== Metallothionein-1A (MT1A), Bos taurus ==

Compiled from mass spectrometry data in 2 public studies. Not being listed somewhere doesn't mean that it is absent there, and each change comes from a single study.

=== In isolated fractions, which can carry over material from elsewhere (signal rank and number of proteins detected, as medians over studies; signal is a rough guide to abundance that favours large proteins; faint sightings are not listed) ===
  blood serum, filter-retained particles	rank 170 of 1100 (1 study)

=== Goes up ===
  TNFα/IL-6/sIL-6R cytokines vs untreated — culture medium of knee articular cartilage explants from 1-2-week-old calves — quantified only in cytokines (n=3)
  injury plus cytokines vs untreated — culture medium of knee articular cartilage explants from 1-2-week-old calves — quantified only in injury + cytokines (n=3)